# Plk1, Serine/threonine-protein kinase PLK1 in Mus musculus

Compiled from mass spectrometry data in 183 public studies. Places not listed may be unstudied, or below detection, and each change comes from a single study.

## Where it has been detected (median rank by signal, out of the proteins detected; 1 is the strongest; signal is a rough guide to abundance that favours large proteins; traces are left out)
• embryo  no. 1000 of 5400 (2 studies, 800 to 1200)
• pre-B cells  no. 880 of 3100 (1 study)
• Th17 cells  no. 1300 of 6000 (1 study)
• MIN6 cells  no. 1600 of 8300 (1 study)
• B16-F10 cells  no. 1500 of 7400 (1 study)
• cerebrospinal fluid  no. 770 of 1800 (1 study)
• gastruloids  no. 1300 of 5000 (1 study)
• posterior presomitic mesoderm  no. 1600 of 7400 (1 study)
• retinal progenitor cells  no. 1300 of 4700 (1 study)
• MII oocytes  no. 1400 of 5200 (3 studies, 1300 to 1400)
• muscle satellite cells  no. 990 of 2700 (1 study)
• late 2-cell embryo  no. 1400 of 5200 (2 studies)
• cortex  no. 1600 of 6700 (1 study)
• embryonic stem cells  no. 1400 of 5000 (25 studies, middle half 1200 to 1600)
• oocytes  no. 1200 of 3600 (3 studies, 950 to 1400)
• anterior presomitic mesoderm  no. 1800 of 7500 (1 study)
• MH22a cells  no. 1600 of 6300 (1 study)
• mini-oocytes  no. 1600 of 6000 (1 study)
• γδT17 cells  no. 1600 of 6100 (1 study)
• somites  no. 1800 of 7500 (1 study)
• late 1-cell embryo  no. 1500 of 5200 (2 studies)
• head  no. 1600 of 5800 (1 study)
• full-grown oocytes  no. 1300 of 3800 (2 studies, 1100 to 1500)
• lymph node T cells  no. 1900 of 7000 (1 study)
• bone marrow inflammatory monocytes  no. 1900 of 6700 (1 study)
• 4-cell embryo  no. 1400 of 3600 (2 studies)
• spinal cord neural stem cells  no. 1700 of 5400 (1 study)
• morula  no. 1600 of 4300 (2 studies, 1300 to 1800)
• ML-1 cells  no. 2000 of 7000 (1 study)
• N9 microglia  no. 2000 of 6300 (1 study)
• neural stem cells  no. 2000 of 6000 (2 studies, 1800 to 2100)
• pluripotent stem cells  no. 2200 of 7000 (1 study)
• cytotoxic T cells  no. 2200 of 6600 (5 studies, 1700 to 2600)
• immortalized macrophages  no. 1900 of 4900 (1 study)
• E0771 cells  no. 2200 of 6000 (1 study)
• embryonic fibroblasts  no. 2300 of 6500 (17 studies, middle half 1900 to 3000)
• CGR8 cells  no. 2200 of 6000 (1 study)
• T cells  no. 2400 of 6800 (2 studies, 2300 to 2500)
• lineage-negative bone marrow cells  no. 1900 of 4000 (1 study)
• J774A.1 cells  no. 2300 of 5900 (1 study)
• NIH-3T3 cells  no. 2300 of 5800 (2 studies, 2200 to 2300)
• blastocyst  no. 2100 of 5100 (2 studies, 1300 to 2900)
• BV-2 cells  no. 2300 of 6200 (3 studies, 1800 to 5000)
• spleen  no. 2800 of 8400 (4 studies, 2000 to 4600)
• Pfa1 embryonic fibroblasts  no. 1600 of 2800 (1 study)
• T-cell blasts  no. 2000 of 4100 (1 study)
• GT1-7 cells  no. 2000 of 4200 (1 study)
• 2-cell embryo  no. 1500 of 2200 (1 study)
• Ba/F3 cells  no. 2300 of 5300 (2 studies, 2200 to 2400)
• NSC-34 cells  no. 2500 of 6300 (1 study)
• MutuDC cells  no. 2600 of 6400 (1 study)
• CD8+ T cells  no. 2700 of 6800 (8 studies, middle half 2000 to 3200)
• Th2 cells  no. 2800 of 7200 (2 studies, 2100 to 3500)
• neuroblastoma tumor  no. 3000 of 8200 (2 studies, 2600 to 3400)
• MEF cells  no. 2400 of 5100 (1 study)
• blood progenitor cells  no. 3100 of 8300 (1 study)
• Neuro-2a cells  no. 2900 of 7200 (2 studies, 2600 to 3300)
• tenocytes  no. 2800 of 6200 (1 study)
• colon epithelial cells  no. 2800 of 6200 (2 studies, 2800 to 2900)
• pancreatic cancer organoids  no. 2700 of 5100 (1 study)
• embryo head  no. 3300 of 7400 (1 study)
• B cells  no. 3300 of 7500 (1 study)
• spinal cord stem cell cultures  no. 3400 of 7700 (1 study)
• Hepa 1-6 cells  no. 3000 of 6100 (2 studies, 3000 to 3100)
• lung adenocarcinoma cells  no. 2900 of 5500 (1 study)
• CD4+ T cells  no. 3200 of 6600 (4 studies, 2900 to 3300)
• hypothalamus  no. 3200 of 6700 (2 studies, 2400 to 4100)
• spermatogonia  no. 3000 of 5900 (2 studies, 3000 to 3100)
• bone marrow monocytes  no. 2600 of 4200 (1 study)
• Pfa1 cells  no. 2500 of 4100 (1 study)
• intestinal organoids  no. 2900 of 5300 (2 studies, 2600 to 3200)
• activated splenocytes  no. 2900 of 5000 (1 study)
• kidney medullary cells  no. 2700 of 4200 (1 study)
• muscle stem cells  no. 3400 of 6900 (1 study)
• primary myoblasts  no. 3200 of 6000 (1 study)
• bone marrow-derived macrophages  no. 3500 of 7100 (4 studies, 2600 to 5000)
• small cell lung cancer cells  no. 3200 of 5700 (1 study)
• induced regulatory T cells  no. 2600 of 3800 (1 study)
• preCFU-E bone marrow progenitors  no. 2900 of 4400 (1 study)
• Hoxb8 progenitor cells  no. 3000 of 4800 (1 study)
• IMG microglial cells  no. 3800 of 7700 (2 studies, 2800 to 4800)
• fibroblasts  no. 3000 of 4800 (1 study)
• BMA3.1A7 cells  no. 3300 of 5500 (1 study)
• spermatocytes  no. 3800 of 7000 (1 study)
• round spermatids  no. 3800 of 7000 (1 study)
• immortalized bone marrow-derived macrophages  no. 3500 of 5700 (2 studies, 3400 to 3600)
• C2C12 cells  no. 4000 of 7200 (1 study)
• mIMCD-3 cells  no. 3300 of 5100 (2 studies, 3000 to 3700)
• colon epithelium (Mus musculus with Citrobacter rodentium)  no. 4000 of 6300 (1 study)
• cortical astrocytes  no. 4100 of 6500 (1 study)
• jejunum  no. 4400 of 7600 (2 studies, 3500 to 5300)
• thymus  no. 4500 of 7900 (2 studies, 3800 to 5200)
• mast cells  no. 4200 of 6600 (1 study)
• cardiac outflow tract  no. 4300 of 6200 (1 study)
• hepatoma cells  no. 5200 of 8600 (1 study)

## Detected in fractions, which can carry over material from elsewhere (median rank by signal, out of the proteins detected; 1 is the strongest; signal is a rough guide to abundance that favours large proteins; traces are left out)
• embryonic stem cells, nuclear extract  no. 510 of 3200 (2 studies, 460 to 560)
• embryonic stem cells, mitotic chromosomes  no. 610 of 3100 (1 study)
• embryonic stem cells, chromatin  no. 750 of 3500 (5 studies, 380 to 1000)
• brain endothelial cells, extracellular vesicles  no. 980 of 4900 (1 study)
• embryonic stem cells, nucleus  no. 1000 of 4900 (2 studies, 570 to 1400)
• pluripotent stem cells, chromatin  no. 1100 of 5600 (1 study)
• epiblast stem cells, chromatin  no. 1000 of 4000 (1 study)
• T-cell blasts, T-cell immunological synaptosomes  no. 970 of 3300 (1 study)
• bone marrow, cytoplasm  no. 2100 of 8000 (1 study)

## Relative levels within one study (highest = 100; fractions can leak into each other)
• fractions of 4T1 cells: blebbisomes 100, small extracellular vesicles 86, large extracellular vesicles 30, motile vesicles 22, down to 2800 g pellet 8

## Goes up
• B cells purified from lymph nodes of adult C57BL/6 mice; anti-CD40 (40 h) vs naive: quantified only in CD40 (n=3)
• B cells purified from lymph nodes of adult C57BL/6 mice; anti-CD40 + IL-4 (40 h) vs naive: quantified only in CD40 + IL-4 (n=3)
• B cells purified from lymph nodes of adult C57BL/6 mice; anti-IgM (40 h) vs naive: quantified only in IgM (n=3)
• B cells purified from lymph nodes of adult C57BL/6 mice; anti-IgM + anti-CD40 (40 h) vs naive: quantified only in IgM + CD40 (n=3); this study has 2 more such comparisons
• Ly6C-high CD11b-low monocytes (homeostatic osteoclast precursors) sorted from bone marrow of mice; chronic inflammation vs control, in CD11b-low precursors: 1.6× (n=4)
• primary CD4+ T cells from mice transduced with a Foxk1 vector vs primary CD4+ T cells from mice transduced with an empty vector; FOXK1 overexpression vs empty vector, both activated with CD3/CD28 for 24 h: 1.5× (n=4)
• activated OT-1 CD8 T cells expanded in culture from mouse lymph nodes, fixed and sorted by cell cycle phase; late G1 (high phospho-Rb) vs G0/early G1 (low phospho-Rb): 2.2× (n=3)
• activated OT-1 CD8 T cells expanded in culture from mouse lymph nodes, fixed and sorted by cell cycle phase; S phase vs late G1 phase: 3× (n=3)
• activated OT-1 CD8 T cells expanded in culture from mouse lymph nodes, fixed and sorted by cell cycle phase; G2 and M phase vs late G1 phase: 5.1× (n=3)
• EpCAM+ colonic epithelial cells sorted from distal colon of C57BL/6 mice; wild-type C. rodentium-attached cells (6 dpi) vs uninfected: 1.9× (n=3)
• EpCAM+ colonic epithelial cells sorted from distal colon of C57BL/6 mice; CRM12 C. rodentium-attached cells (6 dpi) vs uninfected: 2× (n=3)
• mouse embryonic fibroblasts and early iPSC colonies during reprogramming with Yamanaka factors; CYLD-deficient vs wild-type, day 4 of reprogramming: 1.6× (n=3)
• mouse embryonic stem cells (E14TG2a) differentiated towards epiblast-like cells; 24 h of epiblast-like cell induction vs untreated: 1.8× (n=4)
• mouse embryonic stem cells (E14TG2a) differentiated towards epiblast-like cells; 48 h of epiblast-like cell induction vs untreated: 1.9× (n=4)
• mouse embryonic stem cells (E14TG2a) differentiated towards epiblast-like cells; 72 h of epiblast-like cell induction vs untreated: 1.8× (n=4)
• mouse E14 embryonic stem cells, fixed and sorted by cell cycle phase; G2 and M phase vs G1 phase: 2.5× (n=3)
• epiblast-like cells differentiated for 48 h from mouse J1 embryonic stem cells vs naive mouse J1 embryonic stem cells cultured in 2i/LIF; epiblast-like cells (48 h differentiation) vs naive embryonic stem cells, both wild type: 2× (n=3)
• intestinal epithelial cells isolated from the colon of mice; wild-type Citrobacter rodentium infection vs uninfected: 2.8× (n=2)
• Lin-negative leukemia stem cells sorted from spleens of leukemic mice; Slc6a6 (TauT) knockout vs wild type: 1.6× (n=5)
• mouse macrophages in culture; Neisseria OMVs (50 µg/mL, 24 h) vs PBS: 3.9× (n=3)
• mouse embryonic fibroblast (MEF) cells; osmotic stress (sucrose 450 mosm/L, 24 h) vs control medium, both mock transfected: 2.2× (n=5)
• mouse embryonic fibroblast (MEF) cells; osmotic stress (sucrose 450 mosm/L, 24 h) vs control medium, both Bpgm knockdown: 2.6× (n=5)
• mouse MH22a hepatoma cells; tirapazamine-resistant subline (kept in 5 µM tirapazamine) vs parental line: 1.4× (n=3)
• NIH3T3 mouse fibroblast stable clones expressing human Erk1; Erk1 R84S vs wild-type Erk1, day 3: 3.5× (n=3)
• mouse NIH3T3 fibroblasts, fixed and sorted by cell cycle phase; S phase vs G1 phase: 2.9× (n=4)
• mouse NIH3T3 fibroblasts, fixed and sorted by cell cycle phase; G2 and M phase vs G1 phase: 8.6× (n=4)
• oocytes isolated from mouse ovaries; postnatal day 5 vs day 2: 4.2× (n=6)
• oocytes isolated from mouse ovaries; postnatal day 10 vs day 5: 1.9× (n=6)
• oocytes isolated from mouse ovaries; postnatal day 15 vs day 10: 3.4× (n=6)
• RAW264.7-Dox-Cas9 mouse macrophage cells with Cas9 induced by doxycycline; Psmb7 knockout vs ROSA control knockout, both stimulated with LPS: 3.5× (n=3)
• sorted male germ cells from mouse testis; early pachytene vs zygotene spermatocytes: 3.6× (n=3)

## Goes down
• splenic B cells from Cd23-cre mice activated for 24 h on CD40L-expressing feeder cells with IL-4; Eif4a1 knockout vs wild type: 12× (n=3)
• primary B cells from mouse lymph nodes, activated in culture; rapamycin vs no rapamycin, both with anti-IgM + anti-CD40 + IL-4: quantified only in IgM+CD40+IL-4 (n=3)
• splenic CD23+ B cells from mice, purified and stimulated in vitro; TLR9 ligand added vs none, in Rock1 knockout B cells stimulated with anti-IgM and anti-CD40: 1.3× (n=4)
• mouse Ba/F3 cells expressing FLT3-ITD with the insertion in the juxtamembrane domain; quizartinib (24 h) vs untreated: 4.1× (n=4)
• mouse Ba/F3 cells expressing FLT3-ITD with the insertion in the tyrosine kinase domain; quizartinib (24 h) vs untreated: 2.9× (n=4)
• subcellular fractions of mouse Ba/F3 cells expressing FLT3-ITD in the juxtamembrane domain; midostaurin (100 nM, 24 h) vs untreated: 2.8× (n=4)
• cultured Kras-driven mouse cancer cells (PMXS vector control line); 24 h starvation vs untreated: 1.4× (n=3)
• CD8+ T cells from wild-type mice; Foxk1 knockout vs wild type, CD3/CD28 stimulation for 24 h: 1.9× (n=4)
• EpCAM+ colonic epithelial cells sorted from distal colon of C57BL/6 mice; C. rodentium-attached vs non-attached cells, wild-type infection at 6 dpi: 1.8× (n=3)
• cultured early preimplantation embryos of mice; cycloheximide (12 h) vs untreated (12 h): 3.8× (n=2)
• mouse embryonic fibroblasts with wild-type eIF2α (S/S); 200 nM halofuginone (5 h) vs untreated, in eIF2α S/S cells: 1.4× (n=2)
• mouse embryonic fibroblasts with non-phosphorylatable eIF2α (S51A, A/A); 200 nM halofuginone (5 h) vs untreated, in eIF2α A/A cells: 1.5× (n=2)
• mouse EPP2 pancreatic cancer cells with doxycycline-induced Cas9; Ctu1 knockout vs control, both with 50 nM rapamycin: 1.7× (n=5)
• mouse EPP2 pancreatic cancer cells with doxycycline-induced Cas9; Elp3 knockout vs control, both with 50 nM rapamycin: 1.7× (n=5)
• mouse EPP2 pancreatic cancer cells with doxycycline-induced Cas9; 50 nM rapamycin (40 h) vs DMSO in Ctu1 knockout cells: 2.1× (n=5)
• mouse EPP2 pancreatic cancer cells with doxycycline-induced Cas9; 50 nM rapamycin (40 h) vs DMSO in Elp3 knockout cells: 1.9× (n=5)
• mouse embryonic stem cell-derived gastruloids; 120 h vs 0 h: 1.5× (n=3)
• immortalized bone-marrow-derived macrophages from mice; Pam3CSK4 priming then transfected lipid IVa vs untreated: 2.5× (n=3)
• mini-gut organoids grown from mouse Lgr5+ intestinal stem cells in Matrigel; differentiated enterocyte-like state (Wnt inhibition with IWP-2) vs crypt-like state (Wnt stimulation with CHIR99021): 6.8× (n=3)
• mini-gut organoids grown in Matrigel from mouse Lgr5+ intestinal stem cells; differentiated (Wnt inhibition, IWP-2) vs crypt-like (Wnt stimulation, CHIR99021): 6.9× (n=3)
• J774.2 mouse macrophage cells; Mycobacterium tuberculosis infection (MOI 5, 24 h) vs uninfected: 2.7× (n=3)
• Slc33a1 knockout KPK mouse lung cancer cells; Slc33a1 knockout with empty vector vs Slc33a1 cDNA add-back: 1.3× (n=3)
• cultured primary mouse mast cells; IL-4 and IL-33 vs untreated: 1.6× (n=4)
• cultured primary mouse mast cells; IgE, IL-4 and IL-33 vs untreated: 2.1× (n=4)
• oocyte-like cells (mini-oocytes) induced in culture from mouse embryonic stem cells vs fully grown oocytes collected from ovaries of mice; 4F mini-oocytes (day 21) vs in vivo fully grown oocytes: 1.6× (n=3)
• oocyte-like cells (mini-oocytes) induced in culture from mouse embryonic stem cells vs fully grown oocytes collected from ovaries of mice; 8F mini-oocytes (day 21) vs in vivo fully grown oocytes: 1.9× (n=3)
• MutuDC dendritic cell line from mouse; CpG vs mock: 2.6× (n=3)
• MutuDC dendritic cell line from mouse; bafilomycin A1 vs mock: 2× (n=3)
• NIH3T3 mouse fibroblast stable clones expressing human Erk1; day 3 vs day 1 after plating, wild-type Erk1: 9.2× (n=3)
• RAW264.7-Dox-Cas9 mouse macrophage cells with Cas9 induced by doxycycline; LPS vs untreated, in ROSA control knockout cells: 15× (n=3)
• sorted male germ cells from mouse testis; round spermatids vs late diplotene spermatocytes: 4.6× (n=3)
• sorted male germ cells from mouse testis; zygotene vs leptotene spermatocytes: 3.6× (n=3)
• spleen of C57BL/6J mice; 4 weeks vs 1 week of age: 1.9× (n=10)
• spleen of C57BL/6J mice; 8 weeks vs 4 weeks of age: 1.7× (n=10)

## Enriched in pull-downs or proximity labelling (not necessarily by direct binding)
• nuclear extracts of mouse embryonic stem cells incubated with beads; Klf2 pull-down vs control pull-down: 4.3× (n=2, technical repeats)
• anti-FLAG pull-downs from nuclear extracts of mouse E14 embryonic stem cells; Mta3-FLAG pull-down vs untagged control pull-down: 2.7× (n=3, technical repeats)
• anti-FLAG pull-downs from nuclear extract of mouse epiblast stem cells; MBD3-3xFLAG pull-down vs untagged control pull-down: quantified only in MBD3-FLAG (n=3)
• streptavidin pull-downs with biotinylated RNA oligonucleotides from lysate of mouse NSC-34 cells; Biotin-pd7SK pull-down vs scrambled Biotin-scr control: 7× (n=3)

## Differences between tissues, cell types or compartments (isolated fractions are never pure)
• extracellular vesicles from mouse 4T1 breast cancer cells; MoVes vs small EVs: 3.5× lower (n=3)
• extracellular vesicles from mouse 4T1 breast cancer cells; MoVes vs large EVs: 1.6× lower (n=3)
• Mus musculus bone marrow monocytes; CD11b-high vs CD11b-low precursors, both from control mice: 3.3× lower (n=4)
• FACS-sorted cells from mouse embryonic stem cell-derived gastruloids; BFP-positive vs reporter-negative cells: 1.8× higher (n=3)
• Mus musculus T-cell blasts; TIS vs parental cell lysate: 5.2× higher (n=3)
• Mus musculus T-cell blasts; exosomes vs parental cell lysate: 5.1× higher (n=3)
• Mus musculus T-cell blasts; TIS vs parental cell lysate: 4.8× higher (n=3)